# betB, Glycine betaine aldehyde dehydrogenase in Staphylococcus aureus [A0A0H2XH11]

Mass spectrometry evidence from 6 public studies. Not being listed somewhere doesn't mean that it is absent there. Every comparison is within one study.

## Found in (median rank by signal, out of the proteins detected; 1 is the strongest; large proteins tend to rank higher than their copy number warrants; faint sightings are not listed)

cultured cells — #750 of 1700 (4 studies, 620 to 1300)

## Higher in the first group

Stk1 (pknB) disruption vs control sdrE disruption [Staphylococcus aureus USA300 JE2 transposon mutants grown overnight in Todd Hewitt broth]: 2.6× (n=4)
xdrA mutant vs wild type, stationary phase (15 h) [secreted proteins (TCA-precipitated culture supernatant) of Staphylococcus aureus USA300 LAC grown in TSB for 15 h]: quantified only in xdrA 15 h (n=3)
6 µM L15 (5 h) vs DMSO [Staphylococcus aureus USA300 Lac (JE2) cells]: 11× (n=4)
6 h vs 3 h of growth [cells of Staphylococcus aureus USA300 LAC grown in TSB]: 3.8× (n=4)
16 h vs 3 h of growth [cells of Staphylococcus aureus USA300 LAC grown in TSB]: 5.6× (n=4)
6 h vs 3 h of growth [secreted proteins from Staphylococcus aureus USA300 LAC cultures grown in TSB]: 1.9× (n=4)
16 h vs 3 h of growth [secreted proteins from Staphylococcus aureus USA300 LAC cultures grown in TSB]: 2.3× (n=4)
cefazolin (16 µg/mL) vs untreated [Staphylococcus aureus USA300 JE2 cultures in BHI broth]: 14× (n=3)

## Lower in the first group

500 µM 2,2-dipyridyl (6 h) vs untreated [Staphylococcus aureus USA300 LAC wild-type cells grown in TSB]: 5.8× (n=3)